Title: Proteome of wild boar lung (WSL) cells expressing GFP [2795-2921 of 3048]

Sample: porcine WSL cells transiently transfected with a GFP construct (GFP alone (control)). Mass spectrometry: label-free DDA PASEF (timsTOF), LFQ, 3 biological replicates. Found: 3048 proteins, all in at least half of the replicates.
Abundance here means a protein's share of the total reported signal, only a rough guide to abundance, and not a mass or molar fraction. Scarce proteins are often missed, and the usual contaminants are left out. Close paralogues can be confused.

2795. ENSSSCP00000012843, ENSSSCG00000012063 VPS26 endosomal protein sorting factor C - VGNC Symbol VGNC:94845; 25 ppm, found in 2 of 3
2796. ENSSSCP00000035914, ENSSSCG00000003983 small ArfGAP2 - VGNC Symbol VGNC:93224; 25 ppm, found in 2 of 3
2797. ENSSSCP00000052059, ENSSSCG00000034101 D-2-hydroxyglutarate dehydrogenase - HGNC:28358; 25 ppm
2798. ENSSSCP00000007360, ENSSSCG00000006904 glomulin FKBP associated protein - VGNC Symbol VGNC:88486; 25 ppm
2799. ENSSSCP00000057610, ENSSSCG00000030386 nucleoporin 205 - VGNC Symbol VGNC:90976; 25 ppm
2800. ENSSSCP00000073583, ENSSSCG00000000199 spermatogenesis associated serine rich 2 - HGNC:18650; 25 ppm
2801. ENSSSCP00000015289, ENSSSCG00000032062 WD repeat domain 55 - VGNC Symbol VGNC:94929; 25 ppm
2802. ENSSSCP00000035595, ENSSSCG00000004919 NEDD4 like E3 ubiquitin protein ligase - VGNC Symbol VGNC:90667; 24 ppm
2803. ENSSSCP00000014251, ENSSSCG00000013406 CTR9 homolog Paf1/RNA polymerase II complex component - VGNC Symbol VGNC:87072; 24 ppm, found in 2 of 3
2804. ENSSSCP00000023314, ENSSSCG00000028867 peptidylprolyl isomerase like 4 - VGNC Symbol VGNC:91699; 24 ppm
2805. ENSSSCP00000048246, ENSSSCG00000031435 mitochondrial ribosomal protein S14 - VGNC Symbol VGNC:90383; 24 ppm
2806. ENSSSCP00000054912, ENSSSCG00000017448 keratin 14 - HGNC:6416; 24 ppm, found in 2 of 3
2807. ENSSSCP00000059494, ENSSSCG00000008136 RAN binding protein 2 - HGNC:9848; 24 ppm, found in 2 of 3
2808. ENSSSCP00000047003, ENSSSCG00000002354 coenzyme Q6 monooxygenase - VGNC Symbol VGNC:86908; 24 ppm, found in 2 of 3
2809. ENSSSCP00000074070, ENSSSCG00000003513 endothelin converting enzyme 1 - VGNC Symbol VGNC:87531; 24 ppm, found in 2 of 3
2810. ENSSSCP00000033034, ENSSSCG00000033690 derlin 1 - VGNC Symbol VGNC:87261; 24 ppm, found in 2 of 3
2811. ENSSSCP00000053361, ENSSSCG00000017218 cerebellar deration related protein 2 like - VGNC Symbol VGNC:86522; 24 ppm
2812. ENSSSCP00000007235, ENSSSCG00000006783 DEAD-box helicase 20 - VGNC Symbol VGNC:87214; 24 ppm
2813. TFIP11, Tuftelin-interacting protein 11; 24 ppm
2814. ENSSSCP00000065522, ENSSSCG00000005271 carnosine N-methyltransferase 1 - VGNC Symbol VGNC:86195; 24 ppm, found in 2 of 3
2815. ENSSSCP00000010743, ENSSSCG00000010070 SWI/SNF related matrix associated actin dependent regulator of chromatin subfamily b member 1 - VGNC Symbol VGNC:93230; 24 ppm, found in 2 of 3
2816. ENSSSCP00000037612, ENSSSCG00000021418 lanosterol synthase - VGNC Symbol VGNC:96406; 24 ppm, found in 2 of 3
2817. ENSSSCP00000009060, ENSSSCG00000008494 NADH:ubiquinone oxidoreductase complex assembly factor 7 - VGNC Symbol VGNC:90643; 24 ppm, found in 2 of 3
2818. ENSSSCP00000053771, ENSSSCG00000037267 MYC associated factor X - VGNC Symbol VGNC:90046; 24 ppm
2819. ENSSSCP00000036346, ENSSSCG00000013729 glutaryl-CoA dehydrogenase - VGNC Symbol VGNC:88381; 23 ppm, found in 2 of 3
2820. ENSSSCP00000002971, ENSSSCG00000002753 NIN1 (RPN12) binding - VGNC Symbol VGNC:96629; 23 ppm, found in 2 of 3
2821. ENSSSCP00000069038, ENSSSCG00000001866 reticulocalbin 2 - VGNC Symbol VGNC:92181; 23 ppm, found in 2 of 3
2822. ENSSSCP00000013592, ENSSSCG00000012783 isocitrate dehydrogenase (NAD(+)) 3 non-catalytic subunit gamma - HGNC:5386; 23 ppm, found in 2 of 3
2823. ENSSSCP00000060760, ENSSSCG00000007315 AAR2 splicing factor - VGNC Symbol VGNC:95690; 23 ppm, found in 2 of 3
2824. ENSSSCP00000036265, ENSSSCG00000006622 pogo transposable element derived with ZNF domain - VGNC Symbol VGNC:91625; 23 ppm
2825. ENSSSCP00000064634, ENSSSCG00000005355 exosome component 3 - VGNC Symbol VGNC:87839; 23 ppm, found in 2 of 3
2826. ENSSSCP00000048015, ENSSSCG00000030957 nuclear factor kappa B subunit 1 - VGNC Symbol VGNC:90719; 23 ppm, found in 2 of 3
2827. ENSSSCP00000006620, ENSSSCG00000006209 valosin containing protein interacting protein 1 - VGNC Symbol VGNC:94813; 23 ppm
2828. ENSSSCP00000054669, ENSSSCG00000007808 nuclear factor of activated T cells 2 interacting protein - VGNC Symbol VGNC:90709; 23 ppm, found in 2 of 3
2829. ENSSSCP00000021227, ENSSSCG00000026264 heat shock protein family B (small) member 11 - VGNC Symbol VGNC:96627; 23 ppm
2830. ENSSSCP00000018153, ENSSSCG00000017136 tubulin folding cofactor D - VGNC Symbol VGNC:93785; 23 ppm
2831. ENSSSCP00000040111, ENSSSCG00000007982 N-methylpurine DNA glycosylase - VGNC Symbol VGNC:90321; 23 ppm, found in 2 of 3
2832. ENSSSCP00000014198, ENSSSCG00000013362 UEV and lactate/malate dehyrogenase domains - VGNC Symbol VGNC:100879; 23 ppm, found in 2 of 3
2833. ENSSSCP00000027407, ENSSSCG00000003016 coiled-coil domain containing 97 - VGNC Symbol VGNC:86331; 23 ppm, found in 2 of 3
2834. ENSSSCP00000058130, ENSSSCG00000006809 RNA binding motif protein 15 - VGNC Symbol VGNC:92148; 23 ppm, found in 2 of 3
2835. ENSSSCP00000048930, ENSSSCG00000017773 SPT6 homolog histone chaperone and transcription elongation factor - VGNC Symbol VGNC:93626; 23 ppm, found in 2 of 3
2836. ENSSSCP00000043625, ENSSSCG00000035505 YTH domain containing 1 - VGNC Symbol VGNC:95041; 23 ppm
2837. ENSSSCP00000002701, ENSSSCG00000002494 calmin - VGNC Symbol VGNC:86769; 23 ppm, found in 2 of 3
2838. ENSSSCP00000000726, ENSSSCG00000000681 prolyl 3-hydroxylase 3 - VGNC Symbol VGNC:91131; 23 ppm, found in 2 of 3
2839. ENSSSCP00000042058, ENSSSCG00000050915 polyamine modulated factor 1 - NCBI gene (formerly Entrezgene) 100144449; 23 ppm, found in 2 of 3
2840. ENSSSCP00000018647, ENSSSCG00000017593 UTP18 small subunit processome component - VGNC Symbol VGNC:94783; 23 ppm, found in 2 of 3
2841. ENSSSCP00000041470, ENSSSCG00000022032 of 2 Hsap:heparan sulfate 2-O-sulfotransferase 1 - HGNC:5193; 23 ppm, found in 2 of 3
2842. ENSSSCP00000031324, ENSSSCG00000024867 interferon stimulated exonuclease gene 20 - HGNC:6130; 23 ppm
2843. ENSSSCP00000007539, ENSSSCG00000007077 ESF1 nucleolar pre-rRNA processing protein homolog - VGNC Symbol VGNC:95697; 22 ppm
2844. ENSSSCP00000044319, ENSSSCG00000036584 HAUS augmin like complex subunit 8 - VGNC Symbol VGNC:88790; 22 ppm
2845. ENSSSCP00000011485, ENSSSCG00000010773 tubulin gamma complex associated protein 2 - VGNC Symbol VGNC:94584; 22 ppm
2846. ENSSSCP00000010053, ENSSSCG00000009419 descr. not available; 22 ppm, found in 2 of 3
2847. ENSSSCP00000024078, ENSSSCG00000027165 ubiquitin conjugating enzyme E2 G2 - VGNC Symbol VGNC:94642; 22 ppm, found in 2 of 3
2848. ENSSSCP00000013415, ENSSSCG00000012617 UPF3B regulator of nonsense mediated mRNA decay - VGNC Symbol VGNC:94720; 22 ppm, found in 2 of 3
2849. ENSSSCP00000045700, ENSSSCG00000035304 ADP ribosylation factor related protein 1 - HGNC:662; 22 ppm
2850. ENSSSCP00000039221, ENSSSCG00000033155 transmembrane protein 30A - VGNC Symbol VGNC:94170; 22 ppm, found in 2 of 3
2851. ENSSSCP00000070841, ENSSSCG00000006892 deoxynucleotidyltransferase terminal interacting protein 2 - VGNC Symbol VGNC:87387; 22 ppm, found in 2 of 3
2852. ENSSSCP00000016542, ENSSSCG00000015603 lysophosphatidylglycerol acyltransferase 1 - VGNC Symbol VGNC:89792; 22 ppm, found in 2 of 3
2853. ENSSSCP00000038357, ENSSSCG00000033786 of 1 Hsap:RAS related 2 - HGNC:17271; 22 ppm, found in 2 of 3
2854. ENSSSCP00000000739, ENSSSCG00000000693 non-SMC condensin I complex subunit D2 - VGNC Symbol VGNC:90597; 22 ppm
2855. ENSSSCP00000065245, ENSSSCG00000001471 bromodomain containing 2 - VGNC Symbol VGNC:85872; 22 ppm
2856. ENSSSCP00000058016, ENSSSCG00000011369 WD repeat domain 6 - VGNC Symbol VGNC:94931; 22 ppm, found in 2 of 3
2857. ENSSSCP00000031212, ENSSSCG00000034501 ribosomal oxygenase 2 - VGNC Symbol VGNC:92318; 22 ppm, found in 2 of 3
2858. ENSSSCP00000055824, ENSSSCG00000037621 KIAA1522 - VGNC Symbol VGNC:89444; 22 ppm
2859. ENSSSCP00000066683, ENSSSCG00000003922 uroporphyrinogen decarboxylase - VGNC Symbol VGNC:94734; 21 ppm, found in 2 of 3
2860. ENSSSCP00000002662, ENSSSCG00000002460 of 1 Hsap:novel protein; 21 ppm
2861. ENSSSCP00000063145, ENSSSCG00000033518 LLGL scribble cell polarity complex component 2 - VGNC Symbol VGNC:89747; 21 ppm, found in 2 of 3
2862. ENSSSCP00000050260, ENSSSCG00000017308 cell division cycle 27 - VGNC Symbol VGNC:86448; 21 ppm, found in 2 of 3
2863. ENSSSCP00000006892, ENSSSCG00000006467 proline rich mitotic checkpoint control factor - VGNC Symbol VGNC:96758; 21 ppm, found in 2 of 3
2864. ENSSSCP00000015257, ENSSSCG00000024189 SIL1 nucleotide exchange factor - VGNC Symbol VGNC:92875; 21 ppm, found in 2 of 3
2865. ENSSSCP00000049550, ENSSSCG00000037116 zinc and ring finger 2 - VGNC Symbol VGNC:95317; 21 ppm, found in 2 of 3
2866. ENSSSCP00000002977, ENSSSCG00000002759 of 3 Hsap:component of oligomeric golgi complex 8 - HGNC:18623; 21 ppm, found in 2 of 3
2867. ENSSSCP00000073134, ENSSSCG00000004088 acidic residue methyltransferase 1 - VGNC Symbol VGNC:85536; 21 ppm, found in 2 of 3
2868. ENSSSCP00000051992, ENSSSCG00000013082 succinate dehydrogenase complex assembly factor 2 - HGNC:26034; 21 ppm, found in 2 of 3
2869. ENSSSCP00000074544, ENSSSCG00000002285 gephyrin - VGNC Symbol VGNC:88587; 21 ppm
2870. ENSSSCP00000046522, ENSSSCG00000012377 kinesin family member 4A - HGNC:13339; 21 ppm
2871. ENSSSCP00000051945, ENSSSCG00000030291 regulation of nuclear pre-mRNA domain containing 2 - VGNC Symbol VGNC:92436; 21 ppm
2872. ENSSSCP00000004662, ENSSSCG00000004317 ubiquitin conjugating enzyme E2 J1 - VGNC Symbol VGNC:94644; 21 ppm, found in 2 of 3
2873. ENSSSCP00000026510, ENSSSCG00000025298 RNA polymerase I subunit F - VGNC Symbol VGNC:99181; 21 ppm, found in 2 of 3
2874. ENSSSCP00000064778, ENSSSCG00000016207 reticulophagy regulator family member 2 - VGNC Symbol VGNC:96177; 21 ppm, found in 2 of 3
2875. ENSSSCP00000029628, ENSSSCG00000005996 mitochondrial ribosomal protein L13 - VGNC Symbol VGNC:90351; 21 ppm, found in 2 of 3
2876. ENSSSCP00000056367, ENSSSCG00000003582 sphingomyelin phosphodiesterase acid like 3B - VGNC Symbol VGNC:93266; 21 ppm, found in 2 of 3
2877. ENSSSCP00000057125, ENSSSCG00000012111 holocytochrome c synthase - VGNC Symbol VGNC:88798; 21 ppm, found in 2 of 3
2878. ENSSSCP00000034695, ENSSSCG00000002287 membrane palmitoylated protein 5 - VGNC Symbol VGNC:98136; 21 ppm
2879. ENSSSCP00000071572, ENSSSCG00000002884 lipolysis stimulated lipoprotein receptor - VGNC Symbol VGNC:98495; 21 ppm, found in 2 of 3
2880. ENSSSCP00000067700, ENSSSCG00000005582 spermatid perinuclear RNA binding protein - VGNC Symbol VGNC:93575; 20 ppm, found in 2 of 3
2881. ENSSSCP00000023889, ENSSSCG00000026748 polo like kinase 1 - VGNC Symbol VGNC:91562; 20 ppm, found in 2 of 3
2882. ENSSSCP00000074519, ENSSSCG00000001418 neuraminidase 1 - VGNC Symbol VGNC:90692; 20 ppm, found in 2 of 3
2883. ENSSSCP00000069289, ENSSSCG00000007931 glyoxylate reductase 1 homolog - VGNC Symbol VGNC:88505; 20 ppm, found in 2 of 3
2884. ENSSSCP00000045158, ENSSSCG00000038383 dynein cytoplasmic 2 light intermediate chain 1 - VGNC Symbol VGNC:87499; 20 ppm, found in 2 of 3
2885. ENSSSCP00000051066, ENSSSCG00000037264 RAB31 member RAS onco family - VGNC Symbol VGNC:98255; 20 ppm, found in 2 of 3
2886. ENSSSCP00000013952, ENSSSCG00000013118 mitochondrial ribosomal protein L16 - VGNC Symbol VGNC:90353; 20 ppm, found in 2 of 3
2887. ENSSSCP00000039542, ENSSSCG00000040859 LLGL scribble cell polarity complex component 1 - VGNC Symbol VGNC:89746; 20 ppm, found in 2 of 3
2888. ENSSSCP00000034980, ENSSSCG00000005084 protein phosphatase Mg2+/Mn2+ dependent 1A - VGNC Symbol VGNC:91703; 20 ppm, found in 2 of 3
2889. ENSSSCP00000022150, ENSSSCG00000024648 pre-mRNA processing factor 4 - VGNC Symbol VGNC:91843; 20 ppm, found in 2 of 3
2890. ENSSSCP00000005390, ENSSSCG00000005011 nuclear export mediator factor - VGNC Symbol VGNC:90685; 20 ppm
2891. ENSSSCP00000047302, ENSSSCG00000027792 chromosome 5 C12orf45 homolog - VGNC Symbol VGNC:86042; 20 ppm, found in 2 of 3
2892. ENSSSCP00000000162, ENSSSCG00000000156 F-box protein 7 - VGNC Symbol VGNC:88053; 20 ppm, found in 2 of 3
2893. ENSSSCP00000057597, ENSSSCG00000028501 aldehyde dehydrogenase 3 family member B1 - NCBI gene (formerly Entrezgene) 100739347; 20 ppm, found in 2 of 3
2894. ENSSSCP00000054402, ENSSSCG00000015244 amyloid beta like protein 2 - VGNC Symbol VGNC:85414; 20 ppm, found in 2 of 3
2895. ENSSSCP00000050881, ENSSSCG00000032106 surfeit 6 - VGNC Symbol VGNC:93632; 20 ppm, found in 2 of 3
2896. ENSSSCP00000023319, ENSSSCG00000014081 ceramide transporter 1 - VGNC Symbol VGNC:86590; 20 ppm, found in 2 of 3
2897. ENSSSCP00000057656, ENSSSCG00000005970 squalene epoxidase - VGNC Symbol VGNC:93444; 20 ppm, found in 2 of 3
2898. ENSSSCP00000035196, ENSSSCG00000032220 CCR4-NOT transcription complex subunit 10 - VGNC Symbol VGNC:86832; 20 ppm, found in 2 of 3
2899. ENSSSCP00000054249, ENSSSCG00000036028 transmembrane p24 trafficking protein family member 8 - VGNC Symbol VGNC:94058; 20 ppm, found in 2 of 3
2900. ENSSSCP00000030315, ENSSSCG00000012104 descr. not available; 20 ppm
2901. ENSSSCP00000051282, ENSSSCG00000008305 SMYD family member 5 - VGNC Symbol VGNC:93275; 20 ppm, found in 2 of 3
2902. ENSSSCP00000069643, ENSSSCG00000013105 coiled-coil domain containing 86 - VGNC Symbol VGNC:86323; 20 ppm, found in 2 of 3
2903. ENSSSCP00000019405, ENSSSCG00000005399 ring finger protein 20 - VGNC Symbol VGNC:92378; 19 ppm, found in 2 of 3
2904. ENSSSCP00000057918, ENSSSCG00000007383 translocase of outer mitochondrial membrane 34 - VGNC Symbol VGNC:95647; 19 ppm, found in 2 of 3
2905. ENSSSCP00000048589, ENSSSCG00000033694 mitochondrial ribosomal protein L41 - VGNC Symbol VGNC:90367; 19 ppm, found in 2 of 3
2906. ENSSSCP00000073897, ENSSSCG00000025151 vacuolar protein sorting 4 homolog A - NCBI gene (formerly Entrezgene) 100627841; 19 ppm, found in 2 of 3
2907. ENSSSCP00000055689, ENSSSCG00000009876 DEAD-box helicase 54 - VGNC Symbol VGNC:87230; 19 ppm, found in 2 of 3
2908. ENSSSCP00000026365, ENSSSCG00000023814 Fas apoptotic inhibitory molecule - VGNC Symbol VGNC:87882; 19 ppm
2909. ENSSSCP00000039980, ENSSSCG00000007280 itchy E3 ubiquitin protein ligase - HGNC:13890; 19 ppm
2910. ENSSSCP00000065388, ENSSSCG00000010134 transport and golgi organization 2 homolog - VGNC Symbol VGNC:93734; 19 ppm, found in 2 of 3
2911. ENSSSCP00000046100, ENSSSCG00000010145 HEAT repeat containing 1 - VGNC Symbol VGNC:88825; 19 ppm, found in 2 of 3
2912. ENSSSCP00000063000, ENSSSCG00000027381 gamma-glutamyl carboxylase - VGNC Symbol VGNC:88435; 19 ppm, found in 2 of 3
2913. ENSSSCP00000015194, ENSSSCG00000014283 kinesin family member 3A - VGNC Symbol VGNC:89470; 19 ppm
2914. ENSSSCP00000053838, ENSSSCG00000006984 VPS37A subunit of ESCRT-I - HGNC:24928; 19 ppm
2915. ENSSSCP00000008464, ENSSSCG00000007927 periplakin - VGNC Symbol VGNC:91702; 19 ppm
2916. ENSSSCP00000067534, ENSSSCG00000014387 diaphanous related formin 1 - VGNC Symbol VGNC:99632; 19 ppm
2917. ENSSSCP00000012201, ENSSSCG00000011449 G protein nucleolar 3 - VGNC Symbol VGNC:88540; 19 ppm, found in 2 of 3
2918. ENSSSCP00000057553, ENSSSCG00000001504 WD repeat domain 46 - VGNC Symbol VGNC:94923; 19 ppm
2919. ENSSSCP00000055142, ENSSSCG00000004666 sulfide quinone oxidoreductase - VGNC Symbol VGNC:101496; 19 ppm, found in 2 of 3
2920. ENSSSCP00000008193, ENSSSCG00000007672 POP7 homolog ribonuclease P/MRP subunit - VGNC Symbol VGNC:91666; 19 ppm, found in 2 of 3
2921. ENSSSCP00000042241, ENSSSCG00000007738 argininosuccinate lyase - VGNC Symbol VGNC:100380; 19 ppm, found in 2 of 3